## HexCer 44:2;O2

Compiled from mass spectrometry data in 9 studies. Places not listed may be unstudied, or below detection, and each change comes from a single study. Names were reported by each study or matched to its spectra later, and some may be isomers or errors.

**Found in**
  skeletal muscle (Danio rerio) [1 study]
  22Rv1 cells (Homo sapiens) [1 study]
  frontal cortex (Homo sapiens) [1 study]
  C2C12 cells (Mus musculus) [1 study]
  brown adipose tissue (Mus musculus) [1 study]
  ear skin (Mus musculus) [1 study]
  liver (Mus musculus) [1 study]
  cerebral cortex (Mus musculus) [1 study]
  blood serum (Rattus norvegicus) [1 study]
  optic tectum (Xenopus laevis) [1 study]

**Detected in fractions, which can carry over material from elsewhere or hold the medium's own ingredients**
  frontal cortex, extracellular vesicles (Homo sapiens) [1 study]
  skeletal muscle, mitochondria (Mus musculus) [1 study]